## LOC542716 (Chlorophyll a-b binding protein_ chloroplastic) in Zea mays

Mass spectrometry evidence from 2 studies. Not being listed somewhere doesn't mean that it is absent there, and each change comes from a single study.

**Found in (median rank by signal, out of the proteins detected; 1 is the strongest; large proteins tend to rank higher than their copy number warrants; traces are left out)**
  leaf — no. 190 of 1400 (2 studies, 89 to 300)

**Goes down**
  PEG osmotic stress vs control in tolerant line [leaves of popcorn maize seedlings of the osmotic-tolerant inbred line 1824-2]: 2.3-fold (n=3)
  PEG osmotic stress vs control in sensitive line [leaves of popcorn maize seedlings of the osmotic-sensitive inbred line 1877-3]: 8.1-fold (n=3)